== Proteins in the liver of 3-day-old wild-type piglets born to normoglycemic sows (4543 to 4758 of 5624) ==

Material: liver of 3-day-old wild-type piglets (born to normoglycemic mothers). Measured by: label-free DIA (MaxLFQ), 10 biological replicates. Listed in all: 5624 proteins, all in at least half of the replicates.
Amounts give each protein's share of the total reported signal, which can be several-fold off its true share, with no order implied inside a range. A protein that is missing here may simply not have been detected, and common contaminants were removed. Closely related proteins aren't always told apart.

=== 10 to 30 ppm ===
Actin binding LIM protein family member 3 (ABLIM3)
Angiotensin-converting enzyme (ACE)
ADAM metallopeptidase domain 9 (ADAM9)
Aldehyde dehydrogenase (ALDH3B1)
Alpha-1,3-glucosyltransferase (ALG6)
AlkB homolog 7 (ALKBH7)
Ankyrin 1 (ANK1)
Ankyrin repeat domain 46 (ANKRD46)
Anillin actin binding protein (ANLN)
Uncharacterized protein FAM241A (AP1AR)
Arylsulfatase G (ARSG)
ARVCF delta catenin family member (ARVCF)
Arf-GAP with SH3 domain, ANK repeat and PH domain-containing protein 2 isoform a (ASAP2)
Apoptosis-associated speck-like protein containing a CARD (ASC)
Autophagy related 2A (ATG2A)
Autophagy protein 5 (ATG5)
Sarcoplasmic/endoplasmic reticulum calcium ATPase 3 (ATP2A3)
B-cell CLL/lymphoma 9-like protein isoform X1 (BCL9L)
Biogenesis of lysosome-related organelles complex 1 subunit 3 (BLOC1S3)
Biorientation of chromosomes in cell division 1 like 1 (BOD1L1)
BLOC-1-related complex subunit 5 (BORCS5)
Bromodomain containing 4 (BRD4)
Chromosome 5 C12orf4 homolog (C5H12orf4)
Chromosome 7 C15orf40 homolog (C7H15orf40)
Carbonic anhydrase (CA5B)
Calcium/calmodulin dependent protein kinase I (CAMK1)
Caveolae associated protein 3 (CAVIN3)
Coiled-coil domain containing 117 (CCDC117)
Coiled-coil domain containing 134 (CCDC134)
Coiled-coil domain-containing protein 86 (CCDC86)
Tetraspanin (CD82)
Cell division cycle 37 like 1 (CDC37L1)
Non-specific serine/threonine protein kinase (CDC42BPA)
CUB domain containing protein 1 (CDCP1)
Cyclin dependent kinase 13 (CDK13)
Complement factor properdin (CFP)
Rab proteins geranylgeranyltransferase component A (CHM)
Chromatin target of PRMT1 (CHTOP)
COX assembly mitochondrial protein (CMC2)
COMM domain containing 4 (COMMD4)
CREB-regulated transcription coactivator 2 (CRTC2)
RNA polymerase II subunit A C-terminal domain phosphatase (CTDP1)
CTR9 homolog, Paf1/RNA polymerase II complex component (CTR9)
Cathepsin F (CTSF)
CWC27 spliceosome associated cyclophilin (CWC27)
Chromosome X CXorf38 homolog (CXHXorf38)
Cytochrome P450 1A (CYP1A2)
Dishevelled associated activator of morphogenesis 1 (DAAM1)
DDB1- and CUL4-associated factor 13 (DCAF13)
DDB1 and CUL4 associated factor 5 (DCAF5)
RNA helicase (DDX24)
Pre-mRNA-splicing factor ATP-dependent RNA helicase DHX16 (DHX16)
Death inducer-obliterator 1 (DIDO1)
DnaJ heat shock protein family (Hsp40) member B12 (DNAJB12)
Uncharacterized protein (DNAJC21)
J domain-containing protein (DNAJC5)
Dedicator of cytokinesis 4 (DOCK4)
Double PHD fingers 2 (DPF2)
Decapping nuclease (DXO)
Methyltransf_11 domain-containing protein (EEF1AKMT4)
EGF containing fibulin extracellular matrix protein 2 (EFEMP2)
Eukaryotic translation initiation factor 4E family member 2 (EIF4E2)
Elastin (ELN)
EMAP like 1 (EML1)
Endoplasmic reticulum oxidoreductase 1 beta (ERO1B)
Family with sequence similarity 126 member A (FAM126A)
Family with sequence similarity 91 member A1 (FAM91A1)
Tyrosine-protein kinase (FES)
FGGY carbohydrate kinase domain containing (FGGY)
Acidic fibroblast growth factor intracellular-binding protein isoform b (FIBP)
Acyl-coenzyme A diphosphatase FITM2 (FITM2)
Formin like 3 (FMNL3)
Formin binding protein 1 (FNBP1)
Fucose-1-phosphate guanylyltransferase (FPGT)
Polypeptide N-acetylgalactosaminyltransferase 1 (GALNT1)
GTP cyclohydrolase 1 (GCH1)
Geranylgeranyl diphosphate synthase 1 (GGPS1)
GH3 domain containing (GHDC)
Glutathione peroxidase (GPX8)
Glycogenin 2 (GYG2)
Homocysteine inducible ER protein with ubiquitin like domain 1 (HERPUD1)
Hexokinase (HK3)
Hook microtubule tethering protein 2 (HOOK2)
Heat shock protein family B (small) member 11 (HSPB11)
Insulin-like growth factor-binding protein 2 (IGFBP2)
SOSS complex subunit C (INIP)
Jumonji domain containing 6, arginine demethylase and lysine hydroxylase (JMJD6)
Junction mediating and regulatory protein, p53 cofactor (JMY)
Potassium channel tetramerization domain containing 21 (KCTD21)
Kinetochore associated 1 (KNTC1)
La ribonucleoprotein 4B (LARP4B)
Leucine carboxyl methyltransferase 1 (LCMT1)
Uncharacterized protein (LOC100621287)
MLV-related proviral Env polyprotein (LOC110259374)
Phosphatidate phosphatase (LPIN2)
Leucine rich repeats and calponin homology domain containing 3 (LRCH3)
Latent transforming growth factor beta binding protein 1 (LTBP1)
Membrane associated guanylate kinase, WW and PDZ domain containing 1 (MAGI1)
Midasin (MDN1)
NADP-dependent malic enzyme (ME1)
Ubiquitin carboxyl-terminal hydrolase (MINDY1)
Uncharacterized protein (MISP3)
MAPK interacting serine/threonine kinase 1 (MKNK1)
G protein beta subunit-like (MLST8)
Motile sperm domain containing 2 (MOSPD2)
Multiple PDZ domain crumbs cell polarity complex component (MPDZ)
Uncharacterized protein (MRPL32)
Protein misato homolog 1 (MSTO1)
Unconventional myosin-VI (MYO6)
Condensin complex subunit 2 (NCAPH)
Nuclear cap-binding protein subunit 3 (NCBP3)
Neurochondrin (NCDN)
Neutrophil cytosolic factor 2 (NCF2)
N-myc downstream-regulated gene 3 protein (NDRG3)
Negative elongation factor complex member A (NELFA)
NFKB inhibitor epsilon (NFKBIE)
Nipped-B protein (NIPBL)
Nucleolar protein 6 (NOL6)
Nuclear receptor subfamily 2 group F member 6 (NR2F6)
Ribosome biogenesis protein NSA2 homolog (NSA2)
Nudix hydrolase 6 (NUDT6)
Nucleoredoxin (NXN)
Opioid growth factor receptor like 1 (OGFRL1)
Procollagen-proline 3-dioxygenase (P3H2)
MAGUK p55 subfamily member 5 (PALS1)
Poly(A) polymerase (PAPOLA)
Uncharacterized protein (PARP9)
Proprotein convertase subtilisin/kexin type 6 isoform PACE4-AII preproprotein (PCSK6)
Olduvai domain-containing protein (PDE4DIP)
Protein-serine/threonine kinase (PDK1)
ATP-dependent 6-phosphofructokinase, muscle type (PFKM)
CDP-diacylglycerol--glycerol-3-phosphate 3-phosphatidyltransferase (PGS1)
Phosphorylated adapter RNA export protein (PHAX)
PHD finger protein 23 (PHF23)
PHD finger protein 3 (PHF3)
GPI-anchor transamidase (PIGK)
Non-specific serine/threonine protein kinase (PIK3R4)
Phosphatidylserine decarboxylase proenzyme, mitochondrial (PISD)
Phospholipase B-like (PLBD1)
Pleckstrin-2 (PLEK2)
Phospholipid scramblase (PLSCR3)
Protein O-glucosyltransferase 1 (POGLUT1)
RNA polymerase II subunit D (POLR2D)
Phostensin (PPP1R18)
cAMP-dependent protein kinase catalytic subunit beta (PRKACB)
Protein kinase C (PRKCA)
Protein arginine methyltransferase 3 (PRMT3)
Uncharacterized protein (PSD3)
Protein tyrosine phosphatase non-receptor type 9 (PTPN9)
Pumilio RNA binding family member 2 (PUM2)
Pumilio RNA binding family member 3 (PUM3)
Glutamyl-tRNA(Gln) amidotransferase subunit A, mitochondrial (QRSL1)
Rac family small GTPase 2 (RAC2)
Ral GTPase activating protein catalytic subunit alpha 2 (RALGAPA2)
Ras-related protein Rap-2a (RAP2A)
RNA-binding motif protein 42 (RBM42)
RNA-binding protein 4B (RBM4B)
RCC1 like (RCC1L)
RALBP1 associated Eps domain containing 2 (REPS2)
Replication factor C subunit 1 (RFC1)
Protein RFT1 homolog (RFT1)
Serine/threonine-protein kinase RIO1 (RIOK1)
Ribonuclease (RNASEH2A)
RING finger protein 214 isoform 1 (RNF214)
Ring finger protein 25 (RNF25)
RNA polymerase II associated protein 1 (RPAP1)
SR-related CTD associated factor 1 (SCAF1)
SR-related CTD associated factor 4 (SCAF4)
Secretory carrier-associated membrane protein 1 (SCAMP1)
SCY1 like pseudokinase 3 (SCYL3)
SEC22 homolog A, vesicle trafficking protein (SEC22A)
Sep15_SelM domain-containing protein (SELENOM)
Semaphorin 4G (SEMA4G)
Sentrin-specific protease 3 (SENP3)
Thyroxine-binding globulin (SERPINA7)
Phosphatidylcholine:ceramide cholinephosphotransferase 1 (SGMS1)
SH3 domain binding protein 2 (SH3BP2)
SH3 and multiple ankyrin repeat domains 2 (SHANK2)
Paired amphipathic helix protein Sin3a (SIN3A)
MHC class II antigen (SLA-DQA1)
Solute carrier family 12 member 9 (SLC12A9)
Monocarboxylate transporter 2 (SLC16A7)
Anion exchange protein (SLC4A2)
Transporter (SLC6A12)
Mothers against decapentaplegic homolog 3 (SMAD3)
Stromal antigen 1 (STAG1)
Non-specific serine/threonine protein kinase (STK3)
Serine/threonine kinase 38 (STK38)
Syntaxin 8 (STX8)
Supervillin (SVIL)
SYS1 golgi trafficking protein (SYS1)
TBC1 domain family member 22A (TBC1D22A)
TBC1 domain family member 23 (TBC1D23)
Transcription factor 25 (TCF25)
Tyrosyl-DNA phosphodiesterase 2 (TDP2)
Testis expressed 30 (TEX30)
THUMP domain containing 3 (THUMPD3)
Transmembrane protein 63B (TMEM63B)
Dolichyl-phosphate-mannose--protein mannosyltransferase (TMTC3)
DNA topoisomerase (TOP3A)
TOX high mobility group box family member 4 (TOX4)
Tumor protein p63 regulated 1 like (TPRG1L)
Tripartite motif containing 47 (TRIM47)
Thyroid hormone receptor interactor 10 (TRIP10)
Pachytene checkpoint protein 2 homolog (TRIP13)
tRNA (adenine(58)-N(1))-methyltransferase catalytic subunit TRMT61A (TRMT61A)
Tetraspanin (TSPAN14)
Protein TSSC4 (TSSC4)
tRNA wybutosine-synthesizing protein 5 (TYW5)
Ubiquilin 4 (UBQLN4)
UEV domain-containing protein (UEVLD)
Spermatogenesis-defective protein 39 homolog (VIPAS39)
Vacuolar protein sorting 13 homolog A (VPS13A)
VPS50 subunit of EARP/GARPII complex (VPS50)
Zinc finger protein 511 (ZNF511)
Zyg-11 family member B, cell cycle regulator (ZYG11B)